ARGLU1 interactors captured by crosslinked immunoprecipitation (RIME) from vehicle-treated mouse Neuro-2a cells

Mouse Neuro-2a neuroblastoma cells were treated with vehicle, crosslinked with formaldehyde and DSG, and endogenous ARGLU1 was immunoprecipitated. The co-purifying proteins were compared with those pulled down by normal rabbit IgG. ARGLU1 is a nuclear protein with an arginine-rich N-terminus that binds RNA and splicing factors, and a glutamate-rich C-terminus that coactivates nuclear receptors such as the glucocorticoid receptor.

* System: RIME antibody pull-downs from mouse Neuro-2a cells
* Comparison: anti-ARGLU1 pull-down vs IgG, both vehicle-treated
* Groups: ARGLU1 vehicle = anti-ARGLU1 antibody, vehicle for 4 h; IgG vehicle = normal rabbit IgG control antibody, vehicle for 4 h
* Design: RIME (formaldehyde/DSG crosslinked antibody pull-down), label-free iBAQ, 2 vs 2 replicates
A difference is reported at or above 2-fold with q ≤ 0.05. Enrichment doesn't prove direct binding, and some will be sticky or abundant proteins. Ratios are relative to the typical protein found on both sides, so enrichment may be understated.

Of 617 proteins compared, 97 were enriched.

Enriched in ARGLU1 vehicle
gene	factor	replicates_agreeing
Srsf1	110x	2/2
Ddx23	88x	2/2
Rnps1	51x	2/2
Mtdh	44x	2/2
Ppp1cb	40x	2/2
Arglu1	38x	2/2
Nudt21	32x	2/2
Srsf2	28x	2/2
Prpf8	27x	2/2
Bcas2	22x	2/2
Smc4	21x	2/2
Bclaf1	20x	2/2
Acin1	20x	2/2
Sf3b3	20x	2/2
Tra2a	19x	2/2
Prpf6	16x	2/2
Actn1	16x	2/2
Luc7l	15x	2/2
Rplp0	15x	2/2
Pak4	15x	2/2
Usp5	14x	2/2
Rbm25	13x	2/2
Uhrf1	13x	2/2
Zc3h11a	12x	2/2
Sf1	11x	2/2
Ddx46	10x	2/2
Tcea1	9.9x	2/2
Cacybp	9.6x	2/2
Smarcc1	9.3x	2/2
Hint1	9x	2/2
Rbm39	8.9x	2/2
Rps2	8.7x	2/2
Luc7l2	8.5x	2/2
Cdc5l	7.9x	2/2
Srrm2	7.6x	2/2
Colgalt1	7.5x	2/2
Sf3b2	6x	2/2
Snrnp200	6x	2/2
Plec	5.9x	2/2
Srsf7	5.9x	2/2
Tubb3	5.5x	2/2
Pfdn4	5.3x	2/2
Eif4a3	5.1x	2/2
Mtrex	5.1x	2/2
Ik	4.5x	2/2
Prpf19	4.3x	2/2
Immt	4.2x	2/2
Farsa	3.5x	2/2
Eftud2	3.5x	2/2
Sf3a1	3.2x	2/2
Eif4a1/Eif4a2	3.2x	2/2
Rpl7	3.2x	2/2
Khsrp	3.1x	2/2
Vars1	2.9x	2/2
Hnrnpl	2.9x	2/2
Nudc	2.8x	2/2
Fabp5	2.7x	2/2
Hsp90aa1	2.6x	2/2
Dpysl2	2.5x	2/2
Srsf3	2.5x	2/2
Srsf5	2.4x	2/2
Rpl18a	2.4x	2/2
Eno1	2.4x	2/2
Rpl5	2.3x	2/2
Dync1i2	2.3x	2/2
Hnrnpm	2.1x	2/2
Hnrnpu	2.1x	2/2

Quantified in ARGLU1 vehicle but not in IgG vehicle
gene	replicates_detected
Sap18b	2/2
Sf3b5	2/2
Srrm1	2/2
Zc3h14	2/2
Srsf4	2/2
Rpl17	2/2
Srsf11	2/2
Srek1	2/2
Prp4k	2/2
Arpc4	2/2
Nkap	2/2
Rsl1d1	2/2
Ddx17	2/2
Csnk2a1	2/2
Vps26a	2/2
Snrnp27	2/2
Cfdp1	2/2
Arcn1	2/2
Rbm17	2/2
Snrpa1	2/2
Rbm15	2/2
Katna1	2/2
Ddx41	2/2
Dusp3	2/2
Dhx38	2/2
Ddx50	2/2
Rsrc1	2/2
Cstf1	2/2
Cstf2	2/2
Znf622	2/2

ARGLU1 itself is strongly enriched, and much of the list is splicing machinery: SR proteins (Srsf1, Srsf2, Srsf4, Srsf11, Tra2a), U5 and U2 snRNP components (Prpf8, Prpf6, Ddx23, Sf3b2, Sf3b3, Sf3b5) and exon junction complex-associated factors (Rnps1, Acin1, Sap18b). Because crosslinking preserves large assemblies, many of these are likely to be indirect partners bridged by RNA or the spliceosome rather than direct binders.